EG:103E12.2 (GH18858p) in Drosophila melanogaster

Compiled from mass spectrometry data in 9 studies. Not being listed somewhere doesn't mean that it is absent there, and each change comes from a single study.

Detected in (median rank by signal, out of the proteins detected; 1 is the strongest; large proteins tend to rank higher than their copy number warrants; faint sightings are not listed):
prepupa  no. 900 of 6900 (1 study)
head  no. 1300 of 5300 (3 studies, 1200 to 2900)
larva  no. 1400 of 5100 (2 studies, 1000 to 1800)
testis  no. 2900 of 5700 (1 study)

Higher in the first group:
indirect flight muscles of adult Drosophila melanogaster; salm knockdown vs wild type: 3× (n=2)

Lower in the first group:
fat body of third instar Drosophila melanogaster larvae; POLγ exonuclease-deficient mtDNA mutator vs tamas wild-type control: 2.4× (n=4)
dissected guts of adult male Drosophila melanogaster; P. entomophila infection (6 h) vs uninfected: 1.7× (n=5)
dissected guts of adult male Drosophila melanogaster; P. entomophila infection (16 h) vs uninfected: 1.8× (n=5)
dissected guts of adult female Drosophila melanogaster; P. entomophila infection (16 h) vs uninfected: 2× (n=5)

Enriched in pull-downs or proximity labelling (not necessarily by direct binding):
biotinylated proteins pulled down from larval hemolymph of Drosophila melanogaster expressing a biotin ligase in the fat body; Golgi Mgat2-TurboID vs cytosolic V5-TurboID: quantified only in Golgi Mgat2-TurboID (n=3)

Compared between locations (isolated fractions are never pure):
Drosophila melanogaster; jump muscle vs flight muscle: 1.5× higher (n=2)